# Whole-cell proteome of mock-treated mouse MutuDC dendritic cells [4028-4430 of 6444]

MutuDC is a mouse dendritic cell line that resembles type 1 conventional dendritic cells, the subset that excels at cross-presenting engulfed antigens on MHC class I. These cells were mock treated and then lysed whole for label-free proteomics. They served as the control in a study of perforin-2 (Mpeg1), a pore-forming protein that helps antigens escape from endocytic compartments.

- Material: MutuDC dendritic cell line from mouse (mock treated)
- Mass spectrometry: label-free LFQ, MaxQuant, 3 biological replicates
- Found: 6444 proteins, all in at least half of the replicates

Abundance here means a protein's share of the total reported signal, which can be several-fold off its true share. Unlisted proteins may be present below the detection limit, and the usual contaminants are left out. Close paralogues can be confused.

Nfkbia (NF-kappa-B inhibitor alpha): 12 ppm; Lrrfip2 (Leucine-rich repeat flightless-interacting protein 2): 12 ppm; Gigyf1 (GRB10-interacting GYF protein 1): 12 ppm; Stx8 (Syntaxin-8): 12 ppm; Rassf4 (Ras association domain-containing protein 4): 12 ppm; Ttc33 (Tetratricopeptide repeat protein 33): 12 ppm; Serf2/Serf1 (Small EDRK-rich factor 2): 12 ppm; Gabpb2 (GA-binding protein subunit beta-2): 12 ppm; Yars2 (Tyrosine--tRNA ligase, mitochondrial): 12 ppm; Brat1 (Integrator complex assembly factor BRAT1): 12 ppm; Slc27a4 (Long-chain fatty acid transport protein 4): 12 ppm; Cxxc1 (CXXC-type zinc finger protein 1): 12 ppm; Ublcp1 (Ubiquitin-like domain-containing CTD phosphatase 1): 12 ppm.
Nop10 (H/ACA ribonucleoprotein complex subunit 3): 12 ppm; Nrde2 (Nuclear exosome regulator NRDE2): 12 ppm; Gosr1 (Golgi SNAP receptor complex member 1): 12 ppm; Chd2 (Chromodomain-helicase-DNA-binding protein 2): 12 ppm; Hira (Protein HIRA): 12 ppm; Alg8 (Dolichyl pyrophosphate Glc1Man9GlcNAc2 alpha-1,3-glucosyltransferase): 12 ppm; Derl1 (Derlin-1): 12 ppm; Rab24 (Ras-related protein Rab-24): 12 ppm; Ush1c (Harmonin): 12 ppm; Nsrp1 (Nuclear speckle splicing regulatory protein 1): 12 ppm; Pigu (GPI-anchor transamidase component PIGU): 12 ppm; Dapk1 (Death-associated protein kinase 1): 12 ppm; Taok1 (Serine/threonine-protein kinase TAO1): 12 ppm.
Tbc1d22a (TBC1 domain family member 22A): 12 ppm; Retreg2 (Reticulophagy regulator 2): 12 ppm; Bag4 (BAG family molecular chaperone regulator 4): 12 ppm; Traf2 (TNF receptor-associated factor 2): 12 ppm; Nudt3 (Diphosphoinositol polyphosphate phosphohydrolase 1): 12 ppm; Kif21b (Kinesin-like protein KIF21B): 12 ppm; Tmem70 (Transmembrane protein 70, mitochondrial): 12 ppm; Coa6 (Cytochrome c oxidase assembly factor 6 homolog): 12 ppm; Gtf2h2 (General transcription factor IIH subunit 2): 12 ppm; Dapk2 (Death-associated protein kinase 2): 12 ppm; Haus3 (HAUS augmin-like complex subunit 3): 12 ppm; Npc1 (NPC intracellular cholesterol transporter 1): 12 ppm; Zmynd11 (Zinc finger MYND domain-containing protein 11): 12 ppm.
Uck1 (Uridine-cytidine kinase 1): 12 ppm; Gtf3c5 (General transcription factor 3C polypeptide 5): 12 ppm; Stx3 (Syntaxin-3): 12 ppm; Cdan1 (Codanin-1): 12 ppm; Znf593 (Zinc finger protein 593): 12 ppm; Fbxw11 (F-box/WD repeat-containing protein 11): 12 ppm; Agpat4 (1-acyl-sn-glycerol-3-phosphate acyltransferase delta): 12 ppm; Nsmce1 (Non-structural maintenance of chromosomes element 1 homolog): 12 ppm; Flot1 (Flotillin-1): 12 ppm; Mrps11 (Small ribosomal subunit protein uS11m): 12 ppm; Vipas39 (Spermatogenesis-defective protein 39 homolog): 12 ppm; Cks2 (Cyclin-dependent kinases regulatory subunit 2): 12 ppm; Depdc7 (DEP domain-containing protein 7): 12 ppm.
Cyba (Cytochrome b-245 light chain): 12 ppm; Otud6b (Deubiquitinase OTUD6B): 12 ppm; Wipi2 (WD repeat domain phosphoinositide-interacting protein 2): 12 ppm; Cog8 (Conserved oligomeric Golgi complex subunit 8): 12 ppm; Eef1akmt4/Eef1akmt4-Ece2 (EEF1A lysine methyltransferase 4): 12 ppm; TMEM229B (Transmembrane protein 229B): 12 ppm; Phf8 (Histone lysine demethylase PHF8): 12 ppm; Ppm1f (Protein phosphatase 1F): 12 ppm; Nipsnap1 (Protein NipSnap homolog 1): 12 ppm; Golph3l (Golgi phosphoprotein 3-like): 12 ppm; Eef1akmt1 (EEF1A lysine methyltransferase 1): 12 ppm; Hook2 (Protein Hook homolog 2): 12 ppm; Mcub (Calcium uniporter regulatory subunit MCUb, mitochondrial): 12 ppm.
Ptdss1 (Phosphatidylserine synthase 1): 12 ppm; Fndc3b (Fibronectin type III domain-containing protein 3B): 12 ppm; Sike1 (Suppressor of IKBKE 1): 12 ppm; Klhdc3 (Kelch domain-containing protein 3): 12 ppm; Wdr62 (WD repeat-containing protein 62): 12 ppm; Kat6a (Histone acetyltransferase KAT6A): 12 ppm; Rcbtb2 (RCC1 and BTB domain-containing protein 2): 12 ppm; Sphk2 (Sphingosine kinase 2): 11 ppm; Acadsb (Short/branched chain specific acyl-CoA dehydrogenase, mitochondrial): 11 ppm; Trappc2l (Trafficking protein particle complex subunit 2-like protein): 11 ppm; Lpgat1 (Acyl-CoA:lysophosphatidylglycerol acyltransferase 1): 11 ppm; Nsmaf (Protein FAN): 11 ppm; Etv6 (Transcription factor ETV6): 11 ppm.
Cntrl (Centriolin): 11 ppm; Nsl1 (Kinetochore-associated protein NSL1 homolog): 11 ppm; Reep3 (Receptor expression-enhancing protein 3): 11 ppm; Mtif2 (Translation initiation factor IF-2, mitochondrial): 11 ppm; Mrpl40 (Large ribosomal subunit protein mL40): 11 ppm; Usp1 (Ubiquitin carboxyl-terminal hydrolase 1): 11 ppm; Vps8 (Vacuolar protein sorting-associated protein 8 homolog): 11 ppm; Zfx (Zinc finger X-chromosomal protein): 11 ppm; Ccdc25 (Coiled-coil domain-containing protein 25): 11 ppm; Bcl2l14 (Apoptosis facilitator Bcl-2-like protein 14): 11 ppm; Tyw1 (S-adenosyl-L-methionine-dependent tRNA 4-demethylwyosine synthase TYW1): 11 ppm; Ubp1 (Upstream-binding protein 1): 11 ppm; Gmnn (Geminin): 11 ppm.
Epsti1 (Epithelial-stromal interaction protein 1): 11 ppm; Lonp2 (Lon protease homolog 2, peroxisomal): 11 ppm; Zfyve19 (Abscission/NoCut checkpoint regulator): 11 ppm; Tbpl1 (TATA box-binding protein-like 1): 11 ppm; Asb6 (Ankyrin repeat and SOCS box protein 6): 11 ppm; Cmip (C-Maf-inducing protein): 11 ppm; Man1b1 (Endoplasmic reticulum mannosyl-oligosaccharide 1,2-alpha-mannosidase): 11 ppm; Marf1 (Meiosis regulator and mRNA stability factor 1): 11 ppm; Lmbrd2 (G-protein coupled receptor-associated protein LMBRD2): 11 ppm; Ankrd54 (Ankyrin repeat domain-containing protein 54): 11 ppm; Slc7a1 (High affinity cationic amino acid transporter 1): 11 ppm; Mrpl32 (Large ribosomal subunit protein bL32m): 11 ppm; Fgfr1op2 (FGFR1 oncogene partner 2 homolog): 11 ppm.
Ifngr1 (Interferon gamma receptor 1): 11 ppm; Tgs1 (Trimethylguanosine synthase): 11 ppm; Tigar (Fructose-2,6-bisphosphatase TIGAR): 11 ppm; Abhd16a (Phosphatidylserine lipase ABHD16A): 11 ppm; Med13 (Mediator of RNA polymerase II transcription subunit 13): 11 ppm; Suv39h1 (Histone-lysine N-methyltransferase SUV39H1): 11 ppm; Fancd2 (Fanconi anemia group D2 protein homolog): 11 ppm; Atf7 (Cyclic AMP-dependent transcription factor ATF-7): 11 ppm; Mrgbp (MRG/MORF4L-binding protein): 11 ppm; Scamp2 (Secretory carrier-associated membrane protein 2): 11 ppm; Sdhaf2 (Succinate dehydrogenase assembly factor 2, mitochondrial): 11 ppm; Adam19 (Disintegrin and metalloproteinase domain-containing protein 19): 11 ppm; Znf143 (Zinc finger protein 143): 11 ppm.
Nkrf (NF-kappa-B-repressing factor): 11 ppm; Cfap20 (Cilia- and flagella-associated protein 20): 11 ppm; Maged1 (Melanoma-associated antigen D1): 11 ppm; Rspry1 (RING finger and SPRY domain-containing protein 1): 11 ppm; Cdc26 (Anaphase-promoting complex subunit CDC26): 11 ppm; Trmt10c (tRNA methyltransferase 10 homolog C): 11 ppm; Rps6ka5 (Ribosomal protein S6 kinase alpha-5): 11 ppm; F11r (Junctional adhesion molecule A): 11 ppm; Cdc123 (Translation initiation factor eIF2 assembly protein): 11 ppm; Mrpl10 (Large ribosomal subunit protein uL10m): 11 ppm; Mrps18b (Small ribosomal subunit protein mS40): 11 ppm; Slc38a10 (Solute carrier family 38 member 10): 11 ppm; Atp6ap1 (V-type proton ATPase subunit S1): 11 ppm.
Tnrc6b (Trinucleotide repeat-containing gene 6B protein): 11 ppm; Uri1 (Unconventional prefoldin RPB5 interactor): 11 ppm; Sephs2 (Selenide, water dikinase 2): 11 ppm; Tpp1 (Tripeptidyl-peptidase 1): 11 ppm; Dcun1d5 (DCN1-like protein 5): 11 ppm; Kat8 (Histone acetyltransferase KAT8): 11 ppm; Tmem33 (Transmembrane protein 33): 11 ppm; Vma12 (Vacuolar ATPase assembly protein VMA12): 11 ppm; Tinf2 (TERF1-interacting nuclear factor 2): 11 ppm; Plekhf2 (Pleckstrin homology domain-containing family F member 2): 11 ppm; Ccndbp1 (Cyclin-D1-binding protein 1): 11 ppm; Mfsd10 (Major facilitator superfamily domain-containing protein 10): 11 ppm; Dtd2 (D-aminoacyl-tRNA deacylase 2): 11 ppm.
Pou2f1 (POU domain, class 2, transcription factor 1): 11 ppm; Xpnpep3 (Xaa-Pro aminopeptidase 3): 11 ppm; Gla (Alpha-galactosidase A): 11 ppm; Rab31 (Ras-related protein Rab-31): 11 ppm; Capn7 (Calpain-7): 11 ppm; Lin9 (Protein lin-9 homolog): 11 ppm; Ints15 (Integrator complex subunit 15): 11 ppm; Tango6 (Transport and Golgi organization protein 6 homolog): 11 ppm; Aebp2 (Zinc finger protein AEBP2): 11 ppm; Card9 (Caspase recruitment domain-containing protein 9): 11 ppm; Gpatch4 (G patch domain-containing protein 4): 11 ppm; Gtf2a1 (Transcription initiation factor IIA subunit 1): 11 ppm; Fam3c (Protein FAM3C): 11 ppm.
Spdl1 (Protein Spindly): 11 ppm; Ano6 (Anoctamin-6): 11 ppm; Vhl (von Hippel-Lindau disease tumor suppressor): 11 ppm; Nat2 (Arylamine N-acetyltransferase 2): 11 ppm; Snap47 (Synaptosomal-associated protein 47): 11 ppm; Yipf5 (Protein YIPF5): 11 ppm; Npat (Protein NPAT): 11 ppm; Rcsd1 (CapZ-interacting protein): 11 ppm; Haspin (Serine/threonine-protein kinase haspin): 11 ppm; Lrp5 (Low-density lipoprotein receptor-related protein 5): 11 ppm; Tdrd3 (Tudor domain-containing protein 3): 11 ppm; Atg5 (Autophagy protein 5): 11 ppm; Acss2 (Acetyl-coenzyme A synthetase, cytoplasmic): 11 ppm.
Supt4h1b/Supt4h1a (Transcription elongation factor SPT4-B): 11 ppm; Ddx28 (Probable ATP-dependent RNA helicase DDX28): 11 ppm; Cbr4 (3-oxoacyl-[acyl-carrier-protein] reductase): 11 ppm; Orc6 (Origin recognition complex subunit 6): 11 ppm; Cutc (Copper homeostasis protein cutC homolog): 11 ppm; Nek6 (Serine/threonine-protein kinase Nek6): 11 ppm; Cdc20 (Cell division cycle protein 20 homolog): 11 ppm; Cbx6 (Chromobox protein homolog 6): 11 ppm; Cnot6l (CCR4-NOT transcription complex subunit 6-like): 11 ppm; Rgs3 (Regulator of G-protein signaling 3): 11 ppm; Pinx1 (PIN2/TERF1-interacting telomerase inhibitor 1): 11 ppm; Egln1 (Egl nine homolog 1): 11 ppm; Bsn (Protein bassoon): 11 ppm, found in 2 of 3.
Ormdl2 (ORM1-like protein 2): 10 ppm; Cdyl2 (Chromodomain Y-like protein 2): 10 ppm; Ifrd1 (Interferon-related developmental regulator 1): 10 ppm; Rxrb (Retinoic acid receptor RXR-beta): 10 ppm; Poglut1 (Protein O-glucosyltransferase 1): 10 ppm; Hspa2 (Heat shock-related 70 kDa protein 2): 10 ppm; Rchy1 (RING finger and CHY zinc finger domain-containing protein 1): 10 ppm; Rmc1 (Regulator of MON1-CCZ1 complex): 10 ppm; Arfip2 (Arfaptin-2): 10 ppm; Slc39a7 (Zinc transporter SLC39A7): 10 ppm; Fxyd5 (FXYD domain-containing ion transport regulator 5): 10 ppm; Irf2 (Interferon regulatory factor 2): 10 ppm; Jup (Junction plakoglobin): 10 ppm.
Daxx (Death domain-associated protein 6): 10 ppm; Mapk9 (Mitogen-activated protein kinase 9): 10 ppm; Spns1 (Protein spinster homolog 1): 10 ppm; Gmfg (Glia maturation factor gamma): 10 ppm; Faim (Fas apoptotic inhibitory molecule 1): 10 ppm; Mfn1 (Mitofusin-1): 10 ppm; Kin (DNA/RNA-binding protein KIN17): 10 ppm; Kmt5b (Histone-lysine N-methyltransferase KMT5B): 10 ppm, found in 2 of 3; Tomm7 (Mitochondrial import receptor subunit TOM7 homolog): 10 ppm; Slfn9 (Schlafen family member 9): 10 ppm; Armh3 (Armadillo-like helical domain-containing protein 3): 10 ppm; Sowahc (Ankyrin repeat domain-containing protein SOWAHC): 10 ppm; Phf20l1 (PHD finger protein 20-like protein 1): 10 ppm, found in 2 of 3.
Pan3 (PAN2-PAN3 deadenylation complex subunit Pan3): 10 ppm; Map4k5 (Mitogen-activated protein kinase kinase kinase kinase 5): 10 ppm; Pus10 (tRNA pseudouridine synthase Pus10): 10 ppm; Epm2aip1 (EPM2A-interacting protein 1): 10 ppm; Spc24 (Kinetochore protein Spc24): 10 ppm; Oxa1l (Mitochondrial inner membrane protein OXA1L): 10 ppm; Nadk (NAD kinase): 10 ppm; Glipr2 (Golgi-associated plant pathogenesis-related protein 1): 10 ppm; Gon7 (EKC/KEOPS complex subunit GON7): 10 ppm; Pax6 (Paired box protein Pax-6): 10 ppm; Echdc1 (Ethylmalonyl-CoA decarboxylase): 10 ppm; Agpat3 (1-acyl-sn-glycerol-3-phosphate acyltransferase gamma): 10 ppm; Madd (MAP kinase-activating death domain protein): 10 ppm.
Tmem168 (Transmembrane protein 168): 10 ppm; Riok3 (Serine/threonine-protein kinase RIO3): 10 ppm; Ado (2-aminoethanethiol dioxygenase): 10 ppm; Lars2 (Probable leucine--tRNA ligase, mitochondrial): 10 ppm; Mcat (Malonyl-CoA-acyl carrier protein transacylase, mitochondrial): 10 ppm; Rnaset2b/Rnaset2a (Ribonuclease T2-B): 10 ppm; Eogt (EGF domain-specific O-linked N-acetylglucosamine transferase): 10 ppm; Elp6 (Elongator complex protein 6): 10 ppm; Ndufb3 (NADH dehydrogenase [ubiquinone] 1 beta subcomplex subunit 3): 10 ppm; Suds3 (Sin3 histone deacetylase corepressor complex component SDS3): 10 ppm; Mis12 (Protein MIS12 homolog): 10 ppm; Tmem9b (Transmembrane protein 9B): 10 ppm; Brd9 (Bromodomain-containing protein 9): 10 ppm.
Nfix (Nuclear factor 1 X-type): 10 ppm; Acvrl1 (Activin receptor type-1-like): 10 ppm; Mphosph6 (M-phase phosphoprotein 6): 10 ppm; Mindy3 (Ubiquitin carboxyl-terminal hydrolase MINDY-3): 10 ppm; Phf23 (PHD finger protein 23): 10 ppm; Prr11 (Proline-rich protein 11): 10 ppm; Znrf2 (E3 ubiquitin-protein ligase ZNRF2): 10 ppm; Orc3 (Origin recognition complex subunit 3): 10 ppm; Arl6ip4 (ADP-ribosylation factor-like protein 6-interacting protein 4): 10 ppm; Dph5 (Diphthine methyl ester synthase): 10 ppm; Kti12 (Protein KTI12 homolog): 10 ppm; Mrps33 (Small ribosomal subunit protein mS33): 10 ppm; Spag5 (Sperm-associated antigen 5): 10 ppm.
Gid4 (Glucose-induced degradation protein 4 homolog): 10 ppm; Fam193a (Protein FAM193A): 10 ppm; Sumf2 (Inactive C-alpha-formylglycine-generating enzyme 2): 10 ppm; Churc1 (Protein Churchill): 9.9 ppm; Orc4 (Origin recognition complex subunit 4): 9.9 ppm; Rnf14 (E3 ubiquitin-protein ligase RNF14): 9.9 ppm; Plekha1 (Pleckstrin homology domain-containing family A member 1): 9.9 ppm; Mecp2 (Methyl-CpG-binding protein 2): 9.9 ppm; Xrcc6 (X-ray repair cross-complementing protein 6): 9.9 ppm; Cuedc2 (CUE domain-containing protein 2): 9.9 ppm; Wdfy2 (WD repeat and FYVE domain-containing protein 2): 9.9 ppm; Zfp120/Znf431/Zfp2/… (Zinc finger protein 120): 9.9 ppm; Mrps24 (Small ribosomal subunit protein uS3m): 9.8 ppm.
Znf346 (Zinc finger protein 346): 9.8 ppm; Sirt5 (NAD-dependent protein deacylase sirtuin-5, mitochondrial): 9.8 ppm; Gga2 (ADP-ribosylation factor-binding protein GGA2): 9.8 ppm; Rnase6 (Ribonuclease K6): 9.8 ppm; Rb1cc1 (RB1-inducible coiled-coil protein 1): 9.8 ppm; Spin1 (Spindlin-1): 9.8 ppm; Rab27a (Ras-related protein Rab-27A): 9.8 ppm; Q9D7E4 (UPF0449 protein C19orf25 homolog): 9.8 ppm; Nr2c2ap (Nuclear receptor 2C2-associated protein): 9.8 ppm; Tsc2 (Tuberin): 9.8 ppm; Cdkal1 (Threonylcarbamoyladenosine tRNA methylthiotransferase): 9.8 ppm; Xrcc4 (DNA repair protein XRCC4): 9.8 ppm; Diaph3 (Protein diaphanous homolog 3): 9.8 ppm.
Fhip2a (FHF complex subunit HOOK interacting protein 2A): 9.7 ppm; Sik3 (Serine/threonine-protein kinase SIK3): 9.7 ppm; Acy1 (Aminoacylase-1): 9.7 ppm; Tspan8 (Tetraspanin-8): 9.7 ppm; Cbx4 (E3 SUMO-protein ligase CBX4): 9.7 ppm; Limk2 (LIM domain kinase 2): 9.7 ppm; Abhd6 (Monoacylglycerol lipase ABHD6): 9.7 ppm; Pik3c3 (Phosphatidylinositol 3-kinase catalytic subunit type 3): 9.7 ppm; Wdr89 (WD repeat-containing protein 89): 9.7 ppm; Leo1 (RNA polymerase-associated protein LEO1): 9.7 ppm; Cetn3 (Centrin-3): 9.7 ppm; Znf276 (Zinc finger protein 276): 9.7 ppm; Brca1 (Breast cancer type 1 susceptibility protein homolog): 9.7 ppm.
Usp16 (Ubiquitin carboxyl-terminal hydrolase 16): 9.7 ppm; Poglut3 (Protein O-glucosyltransferase 3): 9.7 ppm; Mbd1 (Methyl-CpG-binding domain protein 1): 9.6 ppm; Commd6 (COMM domain-containing protein 6): 9.6 ppm; Gstz1 (Maleylacetoacetate isomerase): 9.6 ppm; Rbms1 (RNA-binding motif, single-stranded-interacting protein 1): 9.6 ppm; Dip2a (Disco-interacting protein 2 homolog A): 9.6 ppm; Tmf1 (TATA element modulatory factor): 9.6 ppm; Naip2 (Baculoviral IAP repeat-containing protein 1b): 9.6 ppm; Gopc (Golgi-associated PDZ and coiled-coil motif-containing protein): 9.6 ppm; Brpf1 (Peregrin): 9.6 ppm; Kif1b (Kinesin-like protein KIF1B): 9.6 ppm; Ifi203 (Interferon-activable protein 203): 9.6 ppm.
Ap4e1 (AP-4 complex subunit epsilon-1): 9.6 ppm; Yipf4 (Protein YIPF4): 9.6 ppm; Triap1 (TP53-regulated inhibitor of apoptosis 1): 9.5 ppm; Mrpl48 (Large ribosomal subunit protein mL48): 9.5 ppm; Q91WE4 (UPF0729 protein C18orf32 homolog): 9.5 ppm, found in 2 of 3; Hmg20a (High mobility group protein 20A): 9.5 ppm; Dennd4c (DENN domain-containing protein 4C): 9.5 ppm; Fmo5 (Flavin-containing monooxygenase 5): 9.5 ppm; Slc30a5 (Proton-coupled zinc antiporter SLC30A5): 9.5 ppm; Med31 (Mediator of RNA polymerase II transcription subunit 31): 9.5 ppm; Srfbp1 (Serum response factor-binding protein 1): 9.5 ppm; Clp1 (Polyribonucleotide 5'-hydroxyl-kinase Clp1): 9.5 ppm; Inpp1 (Inositol polyphosphate 1-phosphatase): 9.5 ppm.
Bank1 (B-cell scaffold protein with ankyrin repeats): 9.5 ppm; Ciao3 (Cytosolic iron-sulfur assembly component 3): 9.5 ppm; Cyth4 (Cytohesin-4): 9.5 ppm; Arb2a (Cotranscriptional regulator ARB2A): 9.5 ppm; Tprg1l (Tumor protein p63-regulated gene 1-like protein): 9.5 ppm; Dnajc24 (DnaJ homolog subfamily C member 24): 9.5 ppm; Chmp2b (Charged multivesicular body protein 2b): 9.5 ppm; Trim12a (Tripartite motif-containing protein 12A): 9.5 ppm; Q922M7 (Ashwin): 9.5 ppm; Sgk3 (Serine/threonine-protein kinase Sgk3): 9.4 ppm; Ltv1 (Protein LTV1 homolog): 9.4 ppm; Mrpl28 (Large ribosomal subunit protein bL28m): 9.4 ppm; Epg5 (Ectopic P granules protein 5 homolog): 9.4 ppm.
Man2b2 (Epididymis-specific alpha-mannosidase): 9.4 ppm; Aph1a (Gamma-secretase subunit APH-1A): 9.4 ppm; Ttc38 (Tetratricopeptide repeat protein 38): 9.4 ppm; Csnk1d (Casein kinase I isoform delta): 9.4 ppm; Fcgrt (IgG receptor FcRn large subunit p51): 9.4 ppm; Ano10 (Anoctamin-10): 9.4 ppm; Tmem126a (Transmembrane protein 126A): 9.4 ppm; Katnb1 (Katanin p80 WD40 repeat-containing subunit B1): 9.4 ppm; Qrsl1 (Glutamyl-tRNA(Gln) amidotransferase subunit A, mitochondrial): 9.4 ppm; Agpat1 (1-acyl-sn-glycerol-3-phosphate acyltransferase alpha): 9.4 ppm; Zhx1 (Zinc fingers and homeoboxes protein 1): 9.4 ppm; Ypel5 (Protein yippee-like 5): 9.4 ppm; Ercc4 (DNA repair endonuclease XPF): 9.3 ppm.
Afg3l2 (Mitochondrial inner membrane m-AAA protease component AFG3L2): 9.3 ppm; Med11 (Mediator of RNA polymerase II transcription subunit 11): 9.3 ppm; Farp1 (FERM, ARHGEF and pleckstrin domain-containing protein 1): 9.3 ppm; Paxip1 (PAX-interacting protein 1): 9.3 ppm; Atp6ap2 (Renin receptor): 9.3 ppm; Timm29 (Mitochondrial import inner membrane translocase subunit Tim29): 9.3 ppm; Slc35b1 (Solute carrier family 35 member B1): 9.3 ppm; Elf1 (ETS-related transcription factor Elf-1): 9.3 ppm; Micu2 (Calcium uptake protein 2, mitochondrial): 9.3 ppm; Slamf6 (SLAM family member 6): 9.2 ppm; Mif4gd (MIF4G domain-containing protein): 9.2 ppm; Ndufs8 (NADH dehydrogenase [ubiquinone] iron-sulfur protein 8, mitochondrial): 9.2 ppm; Sgo2a (Shugoshin 2A): 9.2 ppm.
Peak1 (Inactive tyrosine-protein kinase PEAK1): 9.2 ppm; Rad54l (DNA repair and recombination protein RAD54-like): 9.2 ppm; Pip4p1 (Type 1 phosphatidylinositol 4,5-bisphosphate 4-phosphatase): 9.2 ppm; Vcpkmt (Protein N-lysine methyltransferase METTL21D): 9.2 ppm; Rint1 (RAD50-interacting protein 1): 9.2 ppm; Rnf7 (RING-box protein 2): 9.2 ppm; Pdcl (Phosducin-like protein): 9.2 ppm; Tmem87a (Transmembrane protein 87A): 9.2 ppm; Slc39a10 (Zinc transporter ZIP10): 9.2 ppm; Nherf2 (Na(+)/H(+) exchange regulatory cofactor NHE-RF2): 9.2 ppm; Fut8 (Alpha-(1,6)-fucosyltransferase): 9.1 ppm; Pgs1 (CDP-diacylglycerol--glycerol-3-phosphate 3-phosphatidyltransferase, mitochondrial): 9.1 ppm; Tmem106b (Transmembrane protein 106B): 9.1 ppm.
Tsen34 (tRNA-splicing endonuclease subunit Sen34): 9.1 ppm; Mrps17 (Small ribosomal subunit protein uS17m): 9.1 ppm; Txnl4a (Thioredoxin-like protein 4A): 9.1 ppm; Dtl (Denticleless protein homolog): 9.1 ppm; Fntb (Protein farnesyltransferase subunit beta): 9.1 ppm; Cep170b (Centrosomal protein of 170 kDa protein B): 9.1 ppm; Surf2 (Surfeit locus protein 2): 9.1 ppm; Aoah (Acyloxyacyl hydrolase): 9.1 ppm; DSCC1 (Sister chromatid cohesion protein DCC1): 9.1 ppm; Zfhx3 (Zinc finger homeobox protein 3): 9.1 ppm; Hectd3 (E3 ubiquitin-protein ligase HECTD3): 9.1 ppm; Gdap2 (Ganglioside-induced differentiation-associated protein 2): 9.1 ppm; Cdc42bpg (Serine/threonine-protein kinase MRCK gamma): 9.1 ppm.
Slc9a9 (Sodium/hydrogen exchanger 9): 9 ppm; Gk (Glycerol kinase): 9 ppm; Cep43 (Centrosomal protein 43): 9 ppm; Haus7 (HAUS augmin-like complex subunit 7): 9 ppm; Nadk2 (NAD kinase 2, mitochondrial): 9 ppm; Riok2 (Serine/threonine-protein kinase RIO2): 9 ppm; Hjurp (Holliday junction recognition protein): 9 ppm; Bloc1s1 (Biogenesis of lysosome-related organelles complex 1 subunit 1): 9 ppm; Cox7a2l (Cytochrome c oxidase subunit 7A2-like, mitochondrial): 9 ppm; Sema6d (Semaphorin-6D): 9 ppm; Gstt3 (Glutathione S-transferase theta-3): 9 ppm; Dnajc1 (DnaJ homolog subfamily C member 1): 9 ppm; Pigx (GPI alpha-1,4-mannosyltransferase I, stabilizing subunit): 9 ppm.
Dpp8 (Dipeptidyl peptidase 8): 9 ppm; Stam (Signal transducing adapter molecule 1): 9 ppm; Scyl3 (Protein-associating with the carboxyl-terminal domain of ezrin): 8.9 ppm; Dffa (DNA fragmentation factor subunit alpha): 8.9 ppm; Batf3 (Basic leucine zipper transcriptional factor ATF-like 3): 8.9 ppm; Spen (Msx2-interacting protein): 8.9 ppm; Nxt1 (NTF2-related export protein 1): 8.9 ppm; Supt7l (STAGA complex 65 subunit gamma): 8.9 ppm; Chlsn (Cholesin): 8.9 ppm; Syne1 (Nesprin-1): 8.9 ppm; Cdc45 (Cell division control protein 45 homolog): 8.9 ppm; Mrps16 (Small ribosomal subunit protein bS16m): 8.9 ppm; Sdhaf4 (Succinate dehydrogenase assembly factor 4, mitochondrial): 8.9 ppm.